== H2ac8 – Histone H2A type 1-E in Mus musculus [C0HKE4] ==

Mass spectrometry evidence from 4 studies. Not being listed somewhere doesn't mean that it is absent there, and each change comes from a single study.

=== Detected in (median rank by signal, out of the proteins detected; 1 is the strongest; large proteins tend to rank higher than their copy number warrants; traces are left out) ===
  flexor digitorum brevis muscle | rank 380 of 1700 (1 study)
  extensor digitorum longus muscle | rank 530 of 1600 (1 study)
  cecal contents (microbial community with Mus musculus) | rank 600 of 1800 (1 study)
  lens fiber cells | rank 1600 of 2300 (1 study)

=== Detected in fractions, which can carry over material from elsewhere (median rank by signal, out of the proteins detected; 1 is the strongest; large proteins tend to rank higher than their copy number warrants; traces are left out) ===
  SCLC cells, extracellular vesicles | rank 180 of 2300 (1 study)